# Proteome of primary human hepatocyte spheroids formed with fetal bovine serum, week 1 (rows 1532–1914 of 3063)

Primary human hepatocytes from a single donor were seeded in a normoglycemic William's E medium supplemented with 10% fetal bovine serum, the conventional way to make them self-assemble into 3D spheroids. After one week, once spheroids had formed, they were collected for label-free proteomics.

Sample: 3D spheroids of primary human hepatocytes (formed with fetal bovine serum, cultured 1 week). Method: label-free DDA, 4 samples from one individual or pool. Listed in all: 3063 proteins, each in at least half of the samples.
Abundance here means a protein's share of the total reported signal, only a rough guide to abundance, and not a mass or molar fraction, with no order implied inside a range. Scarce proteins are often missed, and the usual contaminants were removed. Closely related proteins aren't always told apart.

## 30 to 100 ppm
A2M (Alpha-2-macroglobulin); AADAT (Kynurenine/alpha-aminoadipate aminotransferase, mitochondrial); ABCC3 (ATP-binding cassette sub-family C member 3); ABHD11 (sn-1-specific diacylglycerol lipase ABHD11); ABI1 (Abl interactor 1); ABLIM1 (Actin-binding LIM protein 1); ABLIM3 (Actin-binding LIM protein 3); ACACB (Acetyl-CoA carboxylase 2); ACADL (Long-chain specific acyl-CoA dehydrogenase, mitochondrial); ACBD5 (Acyl-CoA-binding domain-containing protein 5); ACP2 (Lysosomal acid phosphatase); ACSL3 (Fatty acid CoA ligase Acsl3); ACTR1B (Beta-centractin); AFDN (Afadin); AIG1 (Androgen-induced gene 1 protein); AIPL1 (Aryl-hydrocarbon-interacting protein-like 1); ALDH18A1 (Delta-1-pyrroline-5-carboxylate synthase); AMDHD1 (Probable imidazolonepropionase); ANO10 (Anoctamin-10); AP1G1 (AP-1 complex subunit gamma-1); AP2S1 (AP-2 complex subunit sigma); APOD (Apolipoprotein D); APOL3 (Apolipoprotein L3); APP (Amyloid-beta precursor protein).
ARPC1A (Actin-related protein 2/3 complex subunit 1A); ARSL (Arylsulfatase L); ATAD1 (Outer mitochondrial transmembrane helix translocase); ATP6V0D1 (V-type proton ATPase subunit d 1); ATP6V1C1 (V-type proton ATPase subunit C 1); ATP6V1E1 (V-type proton ATPase subunit E 1); AUP1 (Lipid droplet-regulating VLDL assembly factor AUP1); AZGP1 (Zinc-alpha-2-glycoprotein); BCS1L (Mitochondrial chaperone BCS1); BSG (Basigin); BTF3L4 (Transcription factor BTF3 homolog 4); BUB3 (Mitotic checkpoint protein BUB3); C1S (Complement C1s subcomponent); C5 (Complement C5); C8G (Complement component C8 gamma chain); CAPG (Macrophage-capping protein); CARS1 (Cysteine--tRNA ligase, cytoplasmic); CAST (Calpastatin); CCAR1 (Cell division cycle and apoptosis regulator protein 1); CCS (Copper chaperone for superoxide dismutase); CD14 (Monocyte differentiation antigen CD14); CDC37 (Hsp90 co-chaperone Cdc37); CDK5RAP3 (CDK5 regulatory subunit-associated protein 3); CFB (Complement factor B).
CHID1 (Chitinase domain-containing protein 1); CHMP4B (Charged multivesicular body protein 4b); CIAPIN1 (Anamorsin); CLPB (Mitochondrial disaggregase); CLPTM1 (Putative lipid scramblase CLPTM1); CLPX (ATP-dependent clpX-like chaperone, mitochondrial); CLUH (Clustered mitochondria protein homolog); CMAS (N-acylneuraminate cytidylyltransferase); CNBP (CCHC-type zinc finger nucleic acid binding protein); COA3 (Cytochrome c oxidase assembly factor 3 homolog, mitochondrial); COPZ1 (Coatomer subunit zeta-1); COQ5 (2-methoxy-6-polyprenyl-1,4-benzoquinol methylase, mitochondrial); COQ8A (Atypical kinase COQ8A, mitochondrial); COX20 (Cytochrome c oxidase assembly protein COX20, mitochondrial); COX7A2L (Cytochrome c oxidase subunit 7A2-like, mitochondrial); CP (Ceruloplasmin); CPM (Carboxypeptidase M); CPSF6 (Cleavage and polyadenylation specificity factor subunit 6); CPSF7 (Cleavage and polyadenylation specificity factor subunit 7); CRIP2 (Cysteine-rich protein 2); CRKL (Crk-like protein); CSNK1A1/CSNK1A1L (Casein kinase I isoform alpha); CSNK2A1/CSNK2A3 (Casein kinase II subunit alpha); CSNK2B (Casein kinase II subunit beta).
CTSC (Dipeptidyl peptidase 1); CYFIP1 (Cytoplasmic FMR1-interacting protein 1); CYP2C18 (Cytochrome P450 2C18); CYP4F3 (Cytochrome P450 4F3); CZIB (CXXC motif containing zinc binding protein); DCTN1 (Dynactin subunit 1); DCTN2 (Dynactin subunit 2); DDX21 (Nucleolar RNA helicase 2); DDX6 (Probable ATP-dependent RNA helicase DDX6); DERL1 (Derlin-1); DGAT1 (Diacylglycerol O-acyltransferase 1); DHRS3 (Short-chain dehydrogenase/reductase 3); DKC1 (H/ACA ribonucleoprotein complex subunit DKC1); DNAJB1 (DnaJ homolog subfamily B member 1); DNAJC11 (DnaJ homolog subfamily C member 11); DNAJC3 (DnaJ homolog subfamily C member 3); DNASE2 (Deoxyribonuclease-2-alpha); DNM1L (Dynamin-1-like protein); DPM3 (Dolichol-phosphate mannosyltransferase subunit 3); DPP7 (Dipeptidyl peptidase 2); DPY30 (Protein dpy-30 homolog); DYNC1I2 (Cytoplasmic dynein 1 intermediate chain 2); EDC4 (Enhancer of mRNA-decapping protein 4); EDF1 (Endothelial differentiation-related factor 1).
EEF1E1 (Eukaryotic translation elongation factor 1 epsilon-1); EGFR (Epidermal growth factor receptor); EIF2B3 (Translation initiation factor eIF2B subunit gamma); EIF2S2 (Eukaryotic translation initiation factor 2 subunit 2); EIF3H (Eukaryotic translation initiation factor 3 subunit H); EIF4G2 (Eukaryotic translation initiation factor 4 gamma 2); ELOB (Elongin-B); ENPP1 (Ectonucleotide pyrophosphatase/phosphodiesterase family member 1); EPPK1 (Epiplakin); ERG28 (Ergosterol biosynthetic protein 28 homolog); ERLIN1 (Erlin-1); ETF1 (Eukaryotic peptide chain release factor subunit 1); EWSR1 (RNA-binding protein EWS); F10 (Coagulation factor X); FABP5 (Fatty acid-binding protein 5); FAM120A (Constitutive coactivator of PPAR-gamma-like protein 1); FAM3C (Protein FAM3C); FARP1 (FERM, ARHGEF and pleckstrin domain-containing protein 1); FARSA (Phenylalanine--tRNA ligase alpha subunit); FAS (Tumor necrosis factor receptor superfamily member 6); FAT1 (Protocadherin Fat 1); FERMT2 (Fermitin family homolog 2); FLOT1 (Flotillin-1); FLOT2 (Flotillin-2).
FN3K (Fructosamine-3-kinase); FUBP1 (Far upstream element-binding protein 1); FUBP3 (Far upstream element-binding protein 3); FXN (Frataxin, mitochondrial); FXR1 (RNA-binding protein FXR1); GC (Vitamin D-binding protein); GET3 (ATPase GET3); GLS2 (Glutaminase liver isoform, mitochondrial); GLUL (Glutamine synthetase); GNAI3 (Guanine nucleotide-binding protein G(i) subunit alpha-3); GNAS (Guanine nucleotide-binding protein G(s) subunit alpha isoforms short); GNB2 (Guanine nucleotide-binding protein G(I)/G(S)/G(T) subunit beta-2); GNE (Bifunctional UDP-N-acetylglucosamine 2-epimerase/N-acetylmannosamine kinase); GNPAT (Dihydroxyacetone phosphate acyltransferase); GOLPH3 (Golgi phosphoprotein 3); GPAM (Glycerol-3-phosphate acyltransferase 1, mitochondrial); GPX4 (Phospholipid hydroperoxide glutathione peroxidase GPX4); GSDMD (Gasdermin-D); GSPT1 (Eukaryotic peptide chain release factor GTP-binding subunit ERF3A); HABP2 (Factor VII-activating protease); HAO2 (2-Hydroxyacid oxidase 2); HBS1L (HBS1-like protein); HDHD2 (Haloacid dehalogenase-like hydrolase domain-containing protein 2); HM13 (Signal peptide peptidase).
HMGB3 (High mobility group protein B3); HSD17B7 (3-keto-steroid reductase/17-beta-hydroxysteroid dehydrogenase 7); HTRA2 (Serine protease HTRA2, mitochondrial); HUWE1 (E3 ubiquitin-protein ligase HUWE1); IBA57 (Iron-sulfur cluster assembly factor IBA57, mitochondrial); IDE (Insulin-degrading enzyme); IGSF8 (Immunoglobulin superfamily member 8); ILK (Scaffold protein ILK); IMPA1 (Inositol monophosphatase 1); INF2 (Inverted formin-2); IPO9 (Importin-9); ITPR2 (Inositol 1,4,5-trisphosphate-gated calcium channel ITPR2); KGD4 (Alpha-ketoglutarate dehydrogenase component 4); KHSRP (Far upstream element-binding protein 2); KPNA4 (Importin subunit alpha-3); KRT19 (Keratin, type I cytoskeletal 19); KRT7 (Keratin, type II cytoskeletal 7); KYAT3 (Kynurenine--oxoglutarate transaminase 3); L2HGDH (L-2-hydroxyglutarate dehydrogenase, mitochondrial); LAMTOR1 (Ragulator complex protein LAMTOR1); LARS1 (Leucine--tRNA ligase, cytoplasmic); LGALS3BP (Galectin-3-binding protein); LIN7A (Protein lin-7 homolog A); LIN7C (Protein lin-7 homolog C).
LMNB1 (Lamin-B1); LRPAP1 (Alpha-2-macroglobulin receptor-associated protein); LRRC40 (Leucine-rich repeat-containing protein 40); LRRFIP1 (Leucine-rich repeat flightless-interacting protein 1); LSM8 (U6 snRNA-associated Sm-like protein LSm8); M6PR (Cation-dependent mannose-6-phosphate receptor); MAD1L1 (Mitotic spindle assembly checkpoint protein MAD1); MAGT1 (Dolichyl-diphosphooligosaccharide--protein glycosyltransferase subunit MAGT1); MAN2A1 (Alpha-mannosidase 2); MAN2B1 (Lysosomal alpha-mannosidase); MAP2K3 (Dual specificity mitogen-activated protein kinase kinase 3); MAPK1 (Mitogen-activated protein kinase 1); MAPRE2 (Microtubule-associated protein RP/EB family member 2); MARCHF5 (E3 ubiquitin-protein ligase MARCHF5); MARCKS (Myristoylated alanine-rich C-kinase substrate); MAT2A (S-adenosylmethionine synthase isoform type-2); MAT2B (Methionine adenosyltransferase 2 subunit beta); MBL2 (Mannose-binding protein C); MCTS1/MCTS2 (Malignant T-cell-amplified sequence 1); MECR (Enoyl-[acyl-carrier-protein] reductase, mitochondrial); MEMO1 (Protein MEMO1); MESD (LRP chaperone MESD); METAP2 (Methionine aminopeptidase 2); MFN2 (Mitofusin-2).
MIA3 (Transport and Golgi organization protein 1 homolog); MICOS13 (MICOS complex subunit MIC13); MME (Neprilysin); MPI (Mannose-6-phosphate isomerase); MRPL19 (Large ribosomal subunit protein bL19m); MRPL28 (Large ribosomal subunit protein bL28m); MRPL4 (Large ribosomal subunit protein uL4m); MRPL46 (Large ribosomal subunit protein mL46); MRPL47 (Large ribosomal subunit protein uL29m); MRPS28 (Small ribosomal subunit protein bS1m); MSMO1 (Methylsterol monooxygenase 1); MT-ND4 (NADH-ubiquinone oxidoreductase chain 4); MTCH1 (Mitochondrial carrier homolog 1); MTDH (Protein LYRIC); MTPN (Myotrophin); MVK (Mevalonate kinase); MYG1 (MYG1 exonuclease); MYH10 (Myosin-10); MYO18A (Unconventional myosin-XVIIIa); NAA10 (N-alpha-acetyltransferase 10); NASP (Nuclear autoantigenic sperm protein); NCKAP1 (Nck-associated protein 1); NCLN (BOS complex subunit NCLN); NCSTN (Nicastrin).
NDRG1 (Protein NDRG1); NDUFA3 (NADH dehydrogenase [ubiquinone] 1 alpha subcomplex subunit 3); NDUFA7 (NADH dehydrogenase [ubiquinone] 1 alpha subcomplex subunit 7); NDUFC2/NDUFC2-KCTD14 (NADH dehydrogenase [ubiquinone] 1 subunit C2); NDUFS7 (NADH dehydrogenase [ubiquinone] iron-sulfur protein 7, mitochondrial); NDUFV3 (NADH dehydrogenase [ubiquinone] flavoprotein 3, mitochondrial); NFS1 (Cysteine desulfurase); NFU1 (NFU1 iron-sulfur cluster scaffold homolog, mitochondrial); NHLRC2 (NHL repeat-containing protein 2); NOP58 (Nucleolar protein 58); NQO2 (Ribosyldihydronicotinamide dehydrogenase [quinone]); NSFL1C (NSFL1 cofactor p47); NUDT9 (ADP-ribose pyrophosphatase, mitochondrial); NUMA1 (Nuclear mitotic apparatus protein 1); OPA1 (Dynamin-like GTPase OPA1, mitochondrial); OPA3 (Optic atrophy 3 protein); OPTN (Optineurin); ORM2 (Alpha-1-acid glycoprotein 2); OSBP (Oxysterol-binding protein 1); OXSM (3-oxoacyl-[acyl-carrier-protein] synthase, mitochondrial); P4HA2 (Prolyl 4-hydroxylase subunit alpha-2); PABPN1 (Polyadenylate-binding protein 2); PACSIN2 (Protein kinase C and casein kinase substrate in neurons protein 2); PAK2 (Serine/threonine-protein kinase PAK 2).
PALM3 (Paralemmin-3); PARP9 (Protein mono-ADP-ribosyltransferase PARP9); PBDC1 (Protein PBDC1); PDAP1 (28 kDa heat- and acid-stable phosphoprotein); PDCD5 (Programmed cell death protein 5); PDE12 (2',5'-phosphodiesterase 12); PDHX (Pyruvate dehydrogenase protein X component, mitochondrial); PDXDC1 (Pyridoxal-dependent decarboxylase domain-containing protein 1); PDZK1/PDZK1P1 (Na(+)/H(+) exchange regulatory cofactor NHE-RF3); PEF1 (Peflin); PEX11B (Peroxisomal membrane protein 11B); PEX14 (Peroxisomal membrane protein PEX14); PFDN6 (Prefoldin subunit 6); PHPT1 (14 kDa phosphohistidine phosphatase); PIR (Pirin); PITPNB (Phosphatidylinositol transfer protein beta isoform); PLPBP (Pyridoxal phosphate homeostasis protein); PMM2 (Phosphomannomutase 2); PMVK (Phosphomevalonate kinase); PNPT1 (Polyribonucleotide nucleotidyltransferase 1, mitochondrial); PPCS (Phosphopantothenate--cysteine ligase); PPID (Peptidyl-prolyl cis-trans isomerase D); PPIF (Peptidyl-prolyl cis-trans isomerase F, mitochondrial); PPP1CB (Serine/threonine-protein phosphatase PP1-beta catalytic subunit).
PPP1R7 (Protein phosphatase 1 regulatory subunit 7); PPP2R2A/PPP2R2D (Serine/threonine-protein phosphatase 2A 55 kDa regulatory subunit B alpha isoform); PREP (Prolyl endopeptidase); PRKACA/PRKACB (cAMP-dependent protein kinase catalytic subunit alpha); PROS1 (Vitamin K-dependent protein S); PRPSAP1 (Phosphoribosyl pyrophosphate synthase-associated protein 1); PSME3 (Proteasome activator complex subunit 3); PSMF1 (Proteasome inhibitor PI31 subunit); PTMA (Prothymosin alpha); PTPA (Serine/threonine-protein phosphatase 2A activator); PTRH2 (Peptidyl-tRNA hydrolase 2, mitochondrial); PTRHD1 (Putative peptidyl-tRNA hydrolase PTRHD1); PUS1 (Pseudouridylate synthase 1 homolog); RAB32 (Ras-related protein Rab-32); RAB5A (Ras-related protein Rab-5A); RAB5B (Ras-related protein Rab-5B); RABL3 (Rab-like protein 3); RBBP4 (Histone-binding protein RBBP4); RBKS (Ribokinase); RBM39 (RNA-binding protein 39); RBP5 (Retinol-binding protein 5); RECQL (ATP-dependent DNA helicase Q1); RFTN1 (Raftlin); RHOT2 (Mitochondrial Rho GTPase 2).
RNF14 (E3 ubiquitin-protein ligase RNF14); RO60 (RNA-binding protein RO60); RPA3 (Replication protein A 14 kDa subunit); RPL37A (Large ribosomal subunit protein eL43); RPS29 (Small ribosomal subunit protein uS14); RRM2B (Ribonucleoside-diphosphate reductase subunit M2 B); RUVBL1 (RuvB-like 1); RUVBL2 (RuvB-like 2); S100A14 (Protein S100-A14); SAA1/SAA2 (Serum amyloid A-1 protein); SAFB (Scaffold attachment factor B1); SARNP (SAP domain-containing ribonucleoprotein); SCO2 (Protein SCO2 homolog, mitochondrial); SCRN2 (Secernin-2); SCYL1 (N-terminal kinase-like protein); SDF4 (45 kDa calcium-binding protein); SDS (L-serine dehydratase/L-threonine deaminase); SEC23IP (SEC23-interacting protein); SEPHS1 (Selenide, water dikinase 1); SEPTIN11 (Septin-11); SERPINB6 (Serpin B6); SERPINB8 (Serpin B8); SERPIND1 (Heparin cofactor 2); SERPINH1 (Serpin H1).
SF1 (Splicing factor 1); SF3A1 (Splicing factor 3A subunit 1); SF3A3 (Splicing factor 3A subunit 3); SF3B3 (Splicing factor 3B subunit 3); SF3B4 (Splicing factor 3B subunit 4); SH3BGRL (Adapter SH3BGRL); SH3BGRL3 (SH3 domain-binding glutamic acid-rich-like protein 3); SHPK (Sedoheptulokinase); SHTN1 (Shootin-1); SKIC8 (Superkiller complex protein 8); SLC16A1 (Monocarboxylate transporter 1); SLC38A3 (Sodium-coupled neutral amino acid transporter 3); SLC39A7 (Zinc transporter SLC39A7); SMS (Spermine synthase); SNRNP200 (U5 small nuclear ribonucleoprotein 200 kDa helicase); SNRPA (U1 small nuclear ribonucleoprotein A); SNRPA1 (U2 small nuclear ribonucleoprotein A'); SNRPB2 (U2 small nuclear ribonucleoprotein B''); SNRPD2 (Small nuclear ribonucleoprotein Sm D2); SNX6 (Sorting nexin-6); SPATA20 (Spermatogenesis-associated protein 20); SQLE (Squalene monooxygenase); SRSF2 (Serine/arginine-rich splicing factor 2); SRXN1 (Sulfiredoxin-1).
ST6GAL1 (Beta-galactoside alpha-2,6-sialyltransferase 1); STX12 (Syntaxin-12); STX5 (Syntaxin-5); SULT1B1 (Sulfotransferase 1B1); SUN2 (SUN domain-containing protein 2); SYPL1 (Synaptophysin-like protein 1); TAPBP (Tapasin); TAT (Tyrosine aminotransferase); TBC1D9B (TBC1 domain family member 9B); TBCB (Tubulin-folding cofactor B); THBS1 (Thrombospondin-1); TIMM9 (Mitochondrial import inner membrane translocase subunit Tim9); TIPRL (TIP41-like protein); TM9SF2 (Transmembrane 9 superfamily member 2); TM9SF4 (Transmembrane 9 superfamily member 4); TMCO1 (Calcium load-activated calcium channel); TMEM126A (Transmembrane protein 126A); TMEM70 (Transmembrane protein 70, mitochondrial); TMOD3 (Tropomodulin-3); TMX2 (Thioredoxin-related transmembrane protein 2); TOM1 (Target of Myb1 membrane trafficking protein); TOMM22 (Mitochondrial import receptor subunit TOM22 homolog); TOMM40 (Mitochondrial import receptor subunit TOM40 homolog); TOR1AIP2 (Torsin-1A-interacting protein 2).
TPP2 (Tripeptidyl-peptidase 2); TRIM28 (Transcription intermediary factor 1-beta); TSN (Translin); TTPA (Alpha-tocopherol transfer protein); TWF1 (Twinfilin-1); TXNDC12 (Thioredoxin domain-containing protein 12); U2AF1 (Splicing factor U2AF 35 kDa subunit); UAP1 (UDP-N-acetylhexosamine pyrophosphorylase); UBAP2L (Ubiquitin-associated protein 2-like); UBE2M (NEDD8-conjugating enzyme Ubc12); UBQLN1 (Ubiquilin-1); UBR4 (E3 ubiquitin-protein ligase UBR4); UCHL3 (Ubiquitin carboxyl-terminal hydrolase isozyme L3); UFSP2 (Ufm1-specific protease 2); UPF1 (Regulator of nonsense transcripts 1); UQCRH (Cytochrome b-c1 complex subunit 6, mitochondrial); VAMP8 (Vesicle-associated membrane protein 8); VASP (Vasodilator-stimulated phosphoprotein); VPS26A (Vacuolar protein sorting-associated protein 26A); VPS4B (Vacuolar protein sorting-associated protein 4B); XPNPEP1 (Xaa-Pro aminopeptidase 1); YARS2 (Tyrosine--tRNA ligase, mitochondrial); YIPF5 (Protein YIPF5).